## DUF2138 domain-containing protein (PA14_58270) in Pseudomonas aeruginosa

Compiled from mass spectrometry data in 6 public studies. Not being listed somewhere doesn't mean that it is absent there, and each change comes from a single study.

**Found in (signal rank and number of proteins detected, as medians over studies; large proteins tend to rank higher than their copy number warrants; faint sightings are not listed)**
pellicle biofilm — no. 920 of 1800 (1 study)
cultured cells — no. 1300 of 2600 (4 studies, 1100 to 1400)

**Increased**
6 h vs 1 h of growth — Pseudomonas aeruginosa PA14 liquid cultures — 1.5× (n=4)

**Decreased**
10 µM calprotectin vs untreated — Pseudomonas aeruginosa PA14 cells grown in metal-replete chemically defined medium — 1.5× (n=5)